Title: CSLE1, Cellulose synthase-like protein E1, Arabidopsis thaliana

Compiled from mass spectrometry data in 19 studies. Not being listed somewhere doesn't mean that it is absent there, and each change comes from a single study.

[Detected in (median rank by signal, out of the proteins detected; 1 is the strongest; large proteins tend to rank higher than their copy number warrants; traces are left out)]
- seedling — rank 2100 of 4600 (6 studies, 1600 to 4400)
- whole plant — rank 2300 of 4600 (3 studies, 1400 to 5900)
- root — rank 3100 of 5700 (4 studies, 2300 to 4100)
- seed — rank 3600 of 7800 (1 study)

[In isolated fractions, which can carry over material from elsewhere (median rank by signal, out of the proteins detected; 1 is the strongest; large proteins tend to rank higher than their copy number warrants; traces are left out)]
- root, plasma membrane — rank 830 of 4800 (1 study)

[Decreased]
- Cvi-0 vs Col-0, imbibed seeds, polysomal fraction — seeds of Arabidopsis thaliana accession Cvi-0 vs seeds of Arabidopsis thaliana accession Col-0 — 2.9-fold (n=3)
- clpc1 mutant vs wild type — seedlings of Arabidopsis thaliana Col-0 — 2.1-fold (n=3)
- gun1-101 clpc1 double mutant (20 days) vs wild type (11 days) — seedlings of Arabidopsis thaliana Col-0 — 2-fold (n=3)
- carbon starvation vs control with carbon — Arabidopsis thaliana Col-0 plants — 3.3-fold (n=4)
- nitrogen starvation vs control with nitrogen, in atg5 knockout — Arabidopsis thaliana plants — 3.6-fold (n=4)

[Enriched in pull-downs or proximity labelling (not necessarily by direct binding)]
- CASP1-TurboID vs cytosolic TurboID — streptavidin pull-downs from roots of Arabidopsis thaliana seedlings fed biotin — 77-fold (n=3)